# Binding of HEK293T extract proteins to ubiquitin acetylated at lysine 6 versus unmodified ubiquitin

Ubiquitin acetylated specifically at lysine 6 was made in E. coli by genetic code expansion, which places acetyllysine at a chosen position. It was tagged, immobilized on Strep-Tactin beads, and used to capture proteins from human HEK293T whole-cell extract. The captured proteins were compared with those bound by unmodified tagged ubiquitin. Acetylation removes the lysine's positive charge and adds bulk, which can reshape ubiquitin's binding surfaces.

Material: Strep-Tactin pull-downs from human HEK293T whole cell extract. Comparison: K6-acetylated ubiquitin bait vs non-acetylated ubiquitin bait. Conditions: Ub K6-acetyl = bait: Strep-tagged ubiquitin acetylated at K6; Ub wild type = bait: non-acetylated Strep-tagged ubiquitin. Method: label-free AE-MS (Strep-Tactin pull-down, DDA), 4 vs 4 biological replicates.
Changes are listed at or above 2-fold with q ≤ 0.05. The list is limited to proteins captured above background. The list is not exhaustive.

Of 1354 proteins compared, 1 was higher and 21 lower in “Ub K6-acetyl” than in “Ub wild type”.

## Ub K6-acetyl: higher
gene	protein	factor
UBE2E1	Ubiquitin-conjugating enzyme E2 E1	2.3-fold

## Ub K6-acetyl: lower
gene name	protein name	factor
USP3	Ubiquitin carboxyl-terminal hydrolase 3	12-fold
UBAC1	Ubiquitin-associated domain-containing protein 1	8.2-fold
UCHL3	Ubiquitin carboxyl-terminal hydrolase isozyme L3	5.9-fold
RAD23A	UV excision repair protein RAD23 homolog A	5.8-fold
BABAM2	BRISC and BRCA1-A complex member 2	5.7-fold
BRCC3	Lys-63-specific deubiquitinase BRCC36	4.8-fold
UCHL1	Ubiquitin carboxyl-terminal hydrolase isozyme L1	4.8-fold
ABRAXAS2	BRISC complex subunit Abraxas 2	4.7-fold
UBR3	E3 ubiquitin-protein ligase UBR3	4.7-fold
USP9X	Ubiquitin carboxyl-terminal hydrolase 9X	4.5-fold
TIMM13	Mitochondrial import inner membrane translocase subunit Tim13	3.8-fold
RAD23B	UV excision repair protein RAD23 homolog B	3.7-fold
TIMM8A	Mitochondrial import inner membrane translocase subunit Tim8 A	3.2-fold
UBR1	E3 ubiquitin-protein ligase UBR1	2.8-fold
UBR2	E3 ubiquitin-protein ligase UBR2	2.7-fold
USP5	Ubiquitin carboxyl-terminal hydrolase 5	2.5-fold
TIMM8B	Mitochondrial import inner membrane translocase subunit Tim8 B	2.5-fold
UCHL5	Ubiquitin carboxyl-terminal hydrolase isozyme L5	2.3-fold
OTUD5	OTU domain-containing protein 5	2.1-fold
USP14	Ubiquitin carboxyl-terminal hydrolase 14	2-fold
PSMD13	26S proteasome non-ATPase regulatory subunit 13	2-fold

Nearly all differences are reduced capture, involving deubiquitinases (USP3, UCHL3, UCHL1), the BRISC deubiquitinase complex (BRCC3, BABAM2, ABRAXAS2), the UBL–UBA shuttle proteins RAD23A and RAD23B, and the N-degron ligases UBR1, UBR2 and UBR3. The E2 enzyme UBE2E1 is the one protein captured more strongly by the acetylated bait.